# Sus scrofa SMG1 nonsense mediated mRNA decay associated PI3K related kinase (SMG1)

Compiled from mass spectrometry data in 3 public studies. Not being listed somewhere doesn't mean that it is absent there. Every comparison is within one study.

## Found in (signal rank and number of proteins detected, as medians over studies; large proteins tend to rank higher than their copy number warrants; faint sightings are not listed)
• liver — rank 970 of 1900 (1 study)
• pancreatic ductal organoids — rank 5700 of 8300 (1 study)

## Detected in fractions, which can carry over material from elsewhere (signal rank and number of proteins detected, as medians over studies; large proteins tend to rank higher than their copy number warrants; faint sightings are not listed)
• gastric parietal cells, tubulovesicles — rank 440 of 2400 (1 study)
• gastric parietal cells, stimulation-associated vesicles — rank 520 of 2400 (1 study)